## XP_013843758.1 (proliferation-associated protein 2G4 isoform X1) in Sus scrofa

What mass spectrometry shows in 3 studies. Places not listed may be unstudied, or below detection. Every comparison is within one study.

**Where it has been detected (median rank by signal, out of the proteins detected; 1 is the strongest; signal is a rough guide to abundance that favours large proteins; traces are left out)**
• muscle satellite cells; #170 of 2700 (1 study)
• heart; #420 of 1700 (1 study)
• skeletal muscle; #500 of 1800 (2 studies, 410 to 590)
• skeletal muscle (thigh); #510 of 1700 (1 study)
• skeletal muscle (upper arm); #530 of 1600 (1 study)
• biceps femoris muscle; #600 of 910 (1 study)
• triceps brachii muscle; #640 of 950 (1 study)